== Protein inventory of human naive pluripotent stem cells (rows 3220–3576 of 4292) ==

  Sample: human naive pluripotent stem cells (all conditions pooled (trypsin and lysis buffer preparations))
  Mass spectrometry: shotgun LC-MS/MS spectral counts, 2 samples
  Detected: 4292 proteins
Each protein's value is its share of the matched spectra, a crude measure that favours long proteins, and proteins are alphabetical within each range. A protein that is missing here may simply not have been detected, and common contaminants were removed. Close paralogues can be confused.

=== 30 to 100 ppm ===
  Alpha- and gamma-adaptin-binding protein p34 (AAGAB) [Q6PD74]
  Iron-sulfur clusters transporter ABCB7, mitochondrial (ABCB7) [O75027]
  Abl interactor 1 (ABI1) [Q8IZP0]
  Isobutyryl-CoA dehydrogenase, mitochondrial (ACAD8) [Q9UKU7]
  Arf-GAP with coiled-coil, ANK repeat and PH domain-containing protein 2 (ACAP2) [Q15057]
  Peroxisomal succinyl-coenzyme A thioesterase (ACOT4) [Q8N9L9]
  Actin-related protein 10 (ACTR10) [Q9NZ32]
  Beta-centractin (ACTR1B) [P42025]
  Adenosine deaminase (ADA) [P00813]
  Disintegrin and metalloproteinase domain-containing protein 10 (ADAM10) [O14672]
  Beta-adducin (ADD2) [P35612]
  Adhesion G protein-coupled receptor E5 (ADGRE5) [P48960]
  2-aminoethanethiol dioxygenase (ADO) [Q96SZ5]
  Type-1 angiotensin II receptor-associated protein (AGTRAP) [Q6RW13]
  GTP:AMP phosphotransferase AK3, mitochondrial (AK3) [Q9UIJ7]
  Adenylate kinase isoenzyme 6 (AK6) [Q9Y3D8]
  A-kinase anchor protein 13 (AKAP13) [Q12802]
  A-kinase anchor protein 9 (AKAP9) [Q99996]
  Aflatoxin B1 aldehyde reductase member 2 (AKR7A2) [O43488]
  Aldehyde dehydrogenase X, mitochondrial (ALDH1B1) [P30837]
  Methylmalonate-semialdehyde/malonate-semialdehyde dehydrogenase [acylating], mitochondrial (ALDH6A1) [Q02252]
  Alpha-ketoglutarate-dependent dioxygenase alkB homolog 7, mitochondrial (ALKBH7) [Q9BT30]
  Anaphase-promoting complex subunit 5 (ANAPC5) [Q9UJX4]
  Ankyrin repeat domain-containing protein 13A (ANKRD13A) [Q8IZ07]
  MICOS complex subunit MIC26 (APOO) [Q9BUR5]
  Rho guanine nucleotide exchange factor 10 (ARHGEF10) [O15013]
  Rho guanine nucleotide exchange factor 18 (ARHGEF18) [Q6ZSZ5]
  ADP-ribosylation factor-like protein 1 (ARL1) [P40616]
  Armadillo repeat-containing protein 8 (ARMC8) [Q8IUR7]
  Acid ceramidase (ASAH1) [Q13510]
  Autophagy-related protein 16-1 (ATG16L1) [Q676U5]
  Cysteine protease ATG4B (ATG4B) [Q9Y4P1]
  Ubiquitin-like modifier-activating enzyme ATG7 (ATG7) [O95352]
  ATP synthase F(0) complex subunit f, mitochondrial (ATP5MF) [P56134]
  V-type proton ATPase subunit d 1 (ATP6V0D1) [P61421]
  ATP synthase mitochondrial F1 complex assembly factor 2 (ATPAF2) [Q8N5M1]
  BAG family molecular chaperone regulator 2 (BAG2) [O95816]
  Protein BANP (BANP) [Q8N9N5]
  Beclin-1 (BECN1) [Q14457]
  Bromodomain-containing protein 7 (BRD7) [Q9NPI1]
  Bromodomain-containing protein 8 (BRD8) [Q9H0E9]
  Bromodomain-containing protein 9 (BRD9) [Q9H8M2]
  Protein BRICK1 (BRK1) [Q8WUW1]
  Mitotic checkpoint serine/threonine-protein kinase BUB1 beta (BUB1B) [O60566]
  C1GALT1-specific chaperone 1 (C1GALT1C1) [Q96EU7]
  UPF0598 protein C8orf82 (C8orf82) [Q6P1X6]
  Carbonic anhydrase 13 (CA13) [Q8N1Q1]
  CDK2-associated and cullin domain-containing protein 1 (CACUL1) [Q86Y37]
  Guided entry of tail-anchored proteins factor CAMLG (CAMLG) [P49069]
  Core-binding factor subunit beta (CBFB) [Q13951]
  Coiled-coil domain-containing protein 22 (CCDC22) [O60826]
  Cyclin-L1 (CCNL1) [Q9UK58]
  Cyclin-L2 (CCNL2) [Q96S94]
  Cytidine deaminase (CDA) [P32320]
  Anaphase-promoting complex subunit CDC26 (CDC26) [Q8NHZ8]
  Cell division cycle protein 27 homolog (CDC27) [P30260]
  Cyclin-dependent kinase 13 (CDK13) [Q14004]
  Cyclin-dependent kinase 4 (CDK4) [P11802]
  Cyclin-dependent kinase 5 (CDK5) [Q00535]
  Cyclin-dependent kinase 7 (CDK7) [P50613]
  Threonylcarbamoyladenosine tRNA methylthiotransferase (CDKAL1) [Q5VV42]
  Centrosomal protein of 131 kDa (CEP131) [Q9UPN4]
  Chromatin assembly factor 1 subunit A (CHAF1A) [Q13111]
  Chromosome alignment-maintaining phosphoprotein 1 (CHAMP1) [Q96JM3]
  Charged multivesicular body protein 3 (CHMP3) [Q9Y3E7]
  CDGSH iron-sulfur domain-containing protein 2 (CISD2) [Q8N5K1]
  CCR4-NOT transcription complex subunit 10 (CNOT10) [Q9H9A5]
  Cytochrome c oxidase assembly factor 3 homolog, mitochondrial (COA3) [Q9Y2R0]
  Cytochrome c oxidase assembly factor 6 homolog (COA6) [Q5JTJ3]
  Conserved oligomeric Golgi complex subunit 1 (COG1) [Q8WTW3]
  Coilin (COIL) [P38432]
  Collagen alpha-2(IV) chain (COL4A2) [P08572]
  COMM domain-containing protein 3 (COMMD3) [Q9UBI1]
  Coronin-1A (CORO1A) [P31146]
  Cytochrome c oxidase assembly protein COX20, mitochondrial (COX20) [Q5RI15]
  Cytochrome c oxidase subunit 6B1 (COX6B1) [P14854]
  Cytochrome c oxidase subunit 7C, mitochondrial (COX7C) [P15954]
  Serine/threonine-protein phosphatase CPPED1 (CPPED1) [Q9BRF8]
  Cyclic AMP-responsive element-binding protein 1 (CREB1) [P16220]
  Cysteine-rich protein 2 (CRIP2) [P52943]
  Cleavage stimulation factor subunit 2 tau variant (CSTF2T) [Q9H0L4]
  Spliceosome-associated protein CWC15 homolog (CWC15) [Q9P013]
  Dolichyl-diphosphooligosaccharide--protein glycosyltransferase subunit DAD1 (DAD1) [P61803]
  DDB1- and CUL4-associated factor 1 (DCAF1) [Q9Y4B6]
  Deoxyhypusine synthase (DHPS) [P49366]
  Disco-interacting protein 2 homolog B (DIP2B) [Q9P265]
  Disks large homolog 1 (DLG1) [Q12959]
  Dystrophin (DMD) [P11532]
  Protein kintoun (DNAAF2) [Q9NVR5]
  DnaJ homolog subfamily C member 15 (DNAJC15) [Q9Y5T4]
  Deoxyribonuclease-2-alpha (DNASE2) [O00115]
  Aspartyl aminopeptidase (DNPEP) [Q9ULA0]
  Dedicator of cytokinesis protein 9 (DOCK9) [Q9BZ29]
  Protein Dr1 (DR1) [Q01658]
  Desmocollin-2 (DSC2) [Q02487]
  Endothelin-converting enzyme 1 (ECE1) [P42892]
  Histone-lysine N-methyltransferase EHMT2 (EHMT2) [Q96KQ7]
  ER membrane protein complex subunit 4 (EMC4) [Q5J8M3]
  Ephrin type-B receptor 4 (EPHB4) [P54760]
  Splicing factor ESS-2 homolog (ESS2) [Q96DF8]
  Electron transfer flavoprotein-ubiquinone oxidoreductase, mitochondrial (ETFDH) [Q16134]
  Exocyst complex component 8 (EXOC8) [Q8IYI6]
  Exosome complex component RRP4 (EXOSC2) [Q13868]
  Exostosin-like 2 (EXTL2) [Q9UBQ6]
  Protein phosphatase EYA3 (EYA3) [Q99504]
  Fatty acid-binding protein, brain (FABP7) [O15540]
  Fatty acid desaturase 3 (FADS3) [Q9Y5Q0]
  Protein FAM162A (FAM162A) [Q96A26]
  Protein FAM234A (FAM234A) [Q9H0X4]
  F-box only protein 22 (FBXO22) [Q8NEZ5]
  Protein FRG1 (FRG1) [Q14331]
  UDP-glucose 4-epimerase (GALE) [Q14376]
  Transcriptional repressor p66-beta (GATAD2B) [Q8WXI9]
  Glutamine synthetase (GLUL) [P15104]
  Mannose-1-phosphate guanylyltransferase catalytic subunit beta (GMPPB) [Q9Y5P6]
  Guanine nucleotide-binding protein subunit beta-4 (GNB4) [Q9HAV0]
  Glucosamine-6-phosphate deaminase 1 (GNPDA1) [P46926]
  N-acetylglucosamine-6-sulfatase (GNS) [P15586]
  GPN-loop GTPase 1 (GPN1) [Q9HCN4]
  Growth factor receptor-bound protein 7 (GRB7) [Q14451]
  General transcription factor IIH subunit 1 (GTF2H1) [P32780]
  Histone H1t (H1-6) [P22492]
  Histone H2B type 2-E (H2BC21) [Q16778]
  Hepatoma-derived growth factor-like protein 1 (HDGFL1) [Q5TGJ6]
  HEAT repeat-containing protein 6 (HEATR6) [Q6AI08]
  E3 ubiquitin-protein ligase HERC2 (HERC2) [O95714]
  Probable E3 ubiquitin-protein ligase HERC4 (HERC4) [Q5GLZ8]
  Hypermethylated in cancer 2 protein (HIC2) [Q96JB3]
  Adenosine 5'-monophosphoramidase HINT2 (HINT2) [Q9BX68]
  Heterochromatin protein 1-binding protein 3 (HP1BP3) [Q5SSJ5]
  Estradiol 17-beta-dehydrogenase 11 (HSD17B11) [Q8NBQ5]
  Very-long-chain 3-oxoacyl-CoA reductase (HSD17B12) [Q53GQ0]
  Iron-sulfur cluster assembly factor IBA57, mitochondrial (IBA57) [Q5T440]
  Inhibitor of Bruton tyrosine kinase (IBTK) [Q9P2D0]
  2-hydroxyacyl-CoA lyase 2 (ILVBL) [A1L0T0]
  U3 small nucleolar ribonucleoprotein protein IMP4 (IMP4) [Q96G21]
  Integrator complex subunit 4 (INTS4) [Q96HW7]
  Integrator complex subunit 6 (INTS6) [Q9UL03]
  Integrator complex subunit 7 (INTS7) [Q9NVH2]
  IST1 homolog (IST1) [P53990]
  Pre-mRNA-splicing factor ISY1 homolog (ISY1) [Q9ULR0]
  Integrin alpha-6 (ITGA6) [P23229]
  Inositol-tetrakisphosphate 1-kinase (ITPK1) [Q13572]
  Protein IWS1 homolog (IWS1) [Q96ST2]
  Kinesin-like protein KIF1B (KIF1B) [O60333]
  Kinesin light chain 2 (KLC2) [Q9H0B6]
  Small kinetochore-associated protein (KNSTRN) [Q9Y448]
  Serine beta-lactamase-like protein LACTB, mitochondrial (LACTB) [P83111]
  Laminin subunit beta-2 (LAMB2) [P55268]
  Ragulator complex protein LAMTOR3 (LAMTOR3) [Q9UHA4]
  La-related protein 1B (LARP1B) [Q659C4]
  Low density lipoprotein receptor adapter protein 1 (LDLRAP1) [Q5SW96]
  RNA polymerase-associated protein LEO1 (LEO1) [Q8WVC0]
  LIM domain-containing protein 1 (LIMD1) [Q9UGP4]
  Lysophospholipid acyltransferase 5 (LPCAT3) [Q6P1A2]
  Protein LZIC (LZIC) [Q8WZA0]
  Core histone macro-H2A.1 (MACROH2A1) [O75367]
  Lysosomal alpha-mannosidase (MAN2B1) [O00754]
  Mitogen-activated protein kinase kinase kinase 7 (MAP3K7) [O43318]
  Mitogen-activated protein kinase 3 (MAPK3) [P27361]
  Mitochondrial antiviral-signaling protein (MAVS) [Q7Z434]
  Mapk-regulated corepressor-interacting protein 1 (MCRIP1) [C9JLW8]
  Enoyl-[acyl-carrier-protein] reductase, mitochondrial (MECR) [Q9BV79]
  Glutathione S-transferase 3, mitochondrial (MGST3) [O14880]
  Mitochondrial intermediate peptidase (MIPEP) [Q99797]
  Matrix metalloproteinase-14 (MMP14) [P50281]
  Motile sperm domain-containing protein 2 (MOSPD2) [Q8NHP6]
  MORF4 family-associated protein 1 (MRFAP1) [Q9Y605]
  rRNA methyltransferase 3, mitochondrial (MRM3) [Q9HC36]
  Large ribosomal subunit protein uL22m (MRPL22) [Q9NWU5]
  Large ribosomal subunit protein bL27m (MRPL27) [Q9P0M9]
  Large ribosomal subunit protein uL30m (MRPL30) [Q8TCC3]
  Large ribosomal subunit protein mL46 (MRPL46) [Q9H2W6]
  Large ribosomal subunit protein mL54 (MRPL54) [Q6P161]
  Large ribosomal subunit protein mL55 (MRPL55) [Q7Z7F7]
  Small ribosomal subunit protein uS10m (MRPS10) [P82664]
  Small ribosomal subunit protein uS11m (MRPS11) [P82912]
  Small ribosomal subunit protein uS17m (MRPS17) [Q9Y2R5]
  Small ribosomal subunit protein uS3m (MRPS24) [Q96EL2]
  Small ribosomal subunit protein uS5m (MRPS5) [P82675]
  Major vault protein (MVP) [Q14764]
  NEDD4-binding protein 1 (N4BP1) [O75113]
  N-alpha-acetyltransferase 30 (NAA30) [Q147X3]
  NAD kinase (NADK) [O95544]
  NBAS subunit of NRZ tethering complex (NBAS) [A2RRP1]
  Nuclear cap-binding protein subunit 3 (NCBP3) [Q53F19]
  NADH dehydrogenase [ubiquinone] 1 alpha subcomplex subunit 3 (NDUFA3) [O95167]
  NADH dehydrogenase [ubiquinone] 1 beta subcomplex subunit 5, mitochondrial (NDUFB5) [O43674]
  Neudesin (NENF) [Q9UMX5]
  NFU1 iron-sulfur cluster scaffold homolog, mitochondrial (NFU1) [Q9UMS0]
  Nuclear transcription factor Y subunit beta (NFYB) [P25208]
  Nuclear transcription factor Y subunit gamma (NFYC) [Q13952]
  NHL repeat-containing protein 2 (NHLRC2) [Q8NBF2]
  Nischarin (NISCH) [Q9Y2I1]
  Nocturnin (NOCT) [Q9UK39]
  Nucleolar MIF4G domain-containing protein 1 (NOM1) [Q5C9Z4]
  Ribosome biogenesis protein NSA2 homolog (NSA2) [O95478]
  5-cytosine rRNA methyltransferase NSUN4 (NSUN4) [Q96CB9]
  5'-nucleotidase domain-containing protein 1 (NT5DC1) [Q5TFE4]
  Iron-sulfur cluster transfer protein NUBPL (NUBPL) [Q8TB37]
  NTF2-related export protein 2 (NXT2) [Q9NPJ8]
  Protein Mis18-beta (OIP5) [O43482]
  Calcium release-activated calcium channel protein 1 (ORAI1) [Q96D31]
  Origin recognition complex subunit 5 (ORC5) [O43913]
  ORM1-like protein 3 (ORMDL3) [Q8N138]
  Oxysterol-binding protein-related protein 8 (OSBPL8) [Q9BZF1]
  Ubiquitin thioesterase otulin (OTULIN) [Q96BN8]
  Palladin (PALLD) [Q8WX93]
  4'-phosphopantetheine phosphatase (PANK4) [Q9NVE7]
  Poly(ADP-ribose) glycohydrolase (PARG) [Q86W56]
  Probable proline--tRNA ligase, mitochondrial (PARS2) [Q7L3T8]
  PRKC apoptosis WT1 regulator protein (PAWR) [Q96IZ0]
  Programmed cell death protein 4 (PDCD4) [Q53EL6]
  Protein disulfide-isomerase A5 (PDIA5) [Q14554]
  ATP-dependent 6-phosphofructokinase, muscle type (PFKM) [P08237]
  Polyhomeotic-like protein 1 (PHC1) [P78364]
  PHD finger protein 14 (PHF14) [O94880]
  Phosphatidylinositol 3-kinase catalytic subunit type 3 (PIK3C3) [Q8NEB9]
  Phosphatidylinositol 5-phosphate 4-kinase type-2 alpha (PIP4K2A) [P48426]
  Pirin (PIR) [O00625]
  Pleckstrin homology domain-containing family O member 2 (PLEKHO2) [Q8TD55]
  Pyridoxal phosphate homeostasis protein (PLPBP) [O94903]
  Bifunctional polynucleotide phosphatase/kinase (PNKP) [Q96T60]
  DNA polymerase beta (POLB) [P06746]
  DNA polymerase delta subunit 3 (POLD3) [Q15054]
  DNA-directed RNA polymerase II subunit RPB11-a (POLR2J) [P52435]
  DNA-directed RNA polymerase II subunit GRINL1A (POLR2M) [P0CAP2]
  DNA-directed RNA polymerase III subunit RPC7 (POLR3G) [O15318]
  Periphilin-1 (PPHLN1) [Q8NEY8]
  Serine/threonine-protein phosphatase PP1-alpha catalytic subunit (PPP1CA) [P62136]
  Calcineurin subunit B type 1 (PPP3R1) [P63098]
  Serine/threonine-protein phosphatase 4 regulatory subunit 1 (PPP4R1) [Q8TF05]
  Protein kinase C iota type (PRKCI) [P41743]
  Neurotrypsin (PRSS12) [P56730]
  Proteasome inhibitor PI31 subunit (PSMF1) [Q92530]
  Pentatricopeptide repeat-containing protein 1, mitochondrial (PTCD1) [O75127]
  Inactive tyrosine-protein kinase 7 (PTK7) [Q13308]
  Putative peptidyl-tRNA hydrolase PTRHD1 (PTRHD1) [Q6GMV3]
  Pseudouridine-5'-phosphatase (PUDP) [Q08623]
  Periodic tryptophan protein 1 homolog (PWP1) [Q13610]
  Pyrroline-5-carboxylate reductase 2 (PYCR2) [Q96C36]
  Queuine tRNA-ribosyltransferase catalytic subunit 1 (QTRT1) [Q9BXR0]
  Ras-related protein Rab-8A (RAB8A) [P61006]
  Rab GTPase-binding effector protein 1 (RABEP1) [Q15276]
  Geranylgeranyl transferase type-2 subunit beta (RABGGTB) [P53611]
  Rab-like protein 6 (RABL6) [Q3YEC7]
  UV excision repair protein RAD23 homolog A (RAD23A) [P54725]
  RAD51-associated protein 1 (RAD51AP1) [Q96B01]
  Probable arginine--tRNA ligase, mitochondrial (RARS2) [Q5T160]
  Ribonucleoprotein PTB-binding 1 (RAVER1) [Q8IY67]
  Retinoblastoma-binding protein 5 (RBBP5) [Q15291]
  RNA binding protein fox-1 homolog 2 (RBFOX2) [O43251]
  RNA-binding protein 12B (RBM12B) [Q8IXT5]
  RNA-binding protein 33 (RBM33) [Q96EV2]
  Transcription factor p65 (RELA) [Q04206]
  Protein RER1 (RER1) [O15258]
  Oligoribonuclease, mitochondrial (REXO2) [Q9Y3B8]
  Regulator of cell cycle RGCC (RGCC) [Q9H4X1]
  E3 ubiquitin-protein ligase RNF126 (RNF126) [Q9BV68]
  E3 ubiquitin-protein ligase RNF14 (RNF14) [Q9UBS8]
  E3 ubiquitin-protein ligase RNF168 (RNF168) [Q8IYW5]
  Ribonuclease P protein subunit p25 (RPP25) [Q9BUL9]
  Protein S100-A6 (S100A6) [P06703]
  Splicing factor, arginine/serine-rich 19 (SCAF1) [Q9H7N4]
  Splicing regulator SDE2 (SDE2) [Q6IQ49]
  Stromal cell-derived factor 2-like protein 1 (SDF2L1) [Q9HCN8]
  SEC14-like protein 1 (SEC14L1) [Q92503]
  Selenoprotein F (SELENOF) [O60613]
  Sentrin-specific protease 2 (SENP2) [Q9HC62]
  Sentrin-specific protease 3 (SENP3) [Q9H4L4]
  Septin-6 (SEPTIN6) [Q14141]
  Septin-8 (SEPTIN8) [Q92599]
  14-3-3 protein sigma (SFN) [P31947]
  Small glutamine-rich tetratricopeptide repeat-containing protein beta (SGTB) [Q96EQ0]
  Endophilin-B2 (SH3GLB2) [Q9NR46]
  SHC SH2 domain-binding protein 1 (SHCBP1) [Q8NEM2]
  Leucine-rich repeat protein SHOC-2 (SHOC2) [Q9UQ13]
  SLAIN motif-containing protein 2 (SLAIN2) [Q9P270]
  Solute carrier family 12 member 4 (SLC12A4) [Q9UP95]
  Solute carrier family 2, facilitated glucose transporter member 3 (SLC2A3/SLC2A14) [P11169]
  Solute carrier family 35 member F2 (SLC35F2) [Q8IXU6]
  Solute carrier family 35 member F6 (SLC35F6) [Q8N357]
  Metal cation symporter ZIP14 (SLC39A14) [Q15043]
  Choline transporter-like protein 2 (SLC44A2) [Q8IWA5]
  Sodium- and chloride-dependent taurine transporter (SLC6A6) [P31641]
  Structural maintenance of chromosomes protein 5 (SMC5) [Q8IY18]
  Spermine synthase (SMS) [P52788]
  Protein-lysine N-trimethyltransferase SMYD5 (SMYD5) [Q6GMV2]
  SNARE-associated protein Snapin (SNAPIN) [O95295]
  U4/U6.U5 small nuclear ribonucleoprotein 27 kDa protein (SNRNP27) [Q8WVK2]
  Sorting nexin-1 (SNX1) [Q13596]
  Spastin (SPAST) [Q9UBP0]
  Maspardin (SPG21) [Q9NZD8]
  Kunitz-type protease inhibitor 2 (SPINT2) [O43291]
  Signal peptide peptidase-like 2A (SPPL2A) [Q8TCT8]
  STE20/SPS1-related proline-alanine-rich protein kinase (STK39) [Q9UEW8]
  Syntaxin-16 (STX16) [O14662]
  Syntaxin-5 (STX5) [Q13190]
  Syntaxin-binding protein 3 (STXBP3) [O00186]
  STAGA complex 65 subunit gamma (SUPT7L) [O94864]
  Tyrosine-protein kinase SYK (SYK) [P43405]
  Synaptotagmin-2 (SYT2) [Q8N9I0]
  TGF-beta-activated kinase 1 and MAP3K7-binding protein 1 (TAB1) [Q15750]
  Transcriptional adapter 3 (TADA3) [O75528]
  TAF6-like RNA polymerase II p300/CBP-associated factor-associated factor 65 kDa subunit 6L (TAF6L) [Q9Y6J9]
  Deoxyribonuclease TATDN1 (TATDN1) [Q6P1N9]
  Tax1-binding protein 3 (TAX1BP3) [O14907]
  Tyrosyl-DNA phosphodiesterase 2 (TDP2) [O95551]
  Terminal nucleotidyltransferase 4B (TENT4B) [Q8NDF8]
  Dimethyladenosine transferase 2, mitochondrial (TFB2M) [Q9H5Q4]
  Mitochondrial import inner membrane translocase subunit Tim17-B (TIMM17B) [O60830]
  Mitochondrial import inner membrane translocase subunit Tim21 (TIMM21) [Q9BVV7]
  Mitochondrial import inner membrane translocase subunit Tim23 (TIMM23) [O14925]
  Mitochondrial import inner membrane translocase subunit Tim8 A (TIMM8A) [O60220]
  Protein lifeguard 3 (TMBIM1) [Q969X1]
  Transmembrane emp24 domain-containing protein 1 (TMED1) [Q13445]
  Voltage-gated monoatomic cation channel TMEM109 (TMEM109) [Q9BVC6]
  Cell cycle control protein 50A (TMEM30A) [Q9NV96]
  Transmembrane protein 70, mitochondrial (TMEM70) [Q9BUB7]
  DNA topoisomerase 3-alpha (TOP3A) [Q13472]
  EKC/KEOPS complex subunit TP53RK (TP53RK) [Q96S44]
  Thiopurine S-methyltransferase (TPMT) [P51580]
  Tripeptidyl-peptidase 1 (TPP1) [O14773]
  TraB domain-containing protein (TRABD) [Q9H4I3]
  tRNA:m(4)X modification enzyme TRM13 homolog (TRMT13) [Q9NUP7]
  Pre-rRNA-processing protein TSR2 homolog (TSR2) [Q969E8]
  U5 small nuclear ribonucleoprotein TSSC4 (TSSC4) [Q9Y5U2]
  Speckle targeted PIP5K1A-regulated poly(A) polymerase (TUT1) [Q9H6E5]
  Thioredoxin reductase 2, mitochondrial (TXNRD2) [Q9NNW7]
  Ubiquitin-conjugating enzyme E2 E1 (UBE2E1) [P51965]
  Ubiquitin-protein ligase E3C (UBE3C) [Q15386]
  Ubiquitin-like domain-containing CTD phosphatase 1 (UBLCP1) [Q8WVY7]
  Upstream-binding protein 1 (UBP1) [Q9NZI7]
  E3 ubiquitin-protein ligase UBR3 (UBR3) [Q6ZT12]
  E3 ubiquitin-protein ligase UHRF1 (UHRF1) [Q96T88]
  Uracil-DNA glycosylase (UNG) [P13051]
  Regulator of nonsense transcripts 2 (UPF2) [Q9HAU5]
  Cytochrome b-c1 complex subunit 8 (UQCRQ) [O14949]
  Ubiquitin-related modifier 1 (URM1) [Q9BTM9]
  Ubiquitin carboxyl-terminal hydrolase 16 (USP16) [Q9Y5T5]
  rRNA-processing protein UTP23 homolog (UTP23) [Q9BRU9]
  Vesicle-associated membrane protein 7 (VAMP7) [P51809]
  Vacuolar ATPase assembly integral membrane protein VMA21 (VMA21) [Q3ZAQ7]
  Vacuole membrane protein 1 (VMP1) [Q96GC9]
  Vacuolar protein sorting-associated protein 16 homolog (VPS16) [Q9H269]
  Vacuolar protein sorting-associated protein 4A (VPS4A) [Q9UN37]
  Serine/threonine-protein kinase VRK2 (VRK2) [Q86Y07]
  WW domain-binding protein 4 (WBP4) [O75554]
  WD repeat-containing protein 11 (WDR11) [Q9BZH6]
  tRNA (34-2'-O)-methyltransferase regulator WDR6 (WDR6) [Q9NNW5]
  YEATS domain-containing protein 4 (YEATS4) [O95619]
  AN1-type zinc finger protein 6 (ZFAND6) [Q6FIF0]
  Zinc finger MIZ domain-containing protein 1 (ZMIZ1) [Q9ULJ6]
  Zinc finger protein 532 (ZNF532) [Q9HCE3]
  Zinc finger protein 593 (ZNF593) [O00488]
  Outer kinetochore KNL1 complex subunit ZWINT (ZWINT) [O95229]
  Protein zyg-11 homolog A (ZYG11A) [Q6WRX3]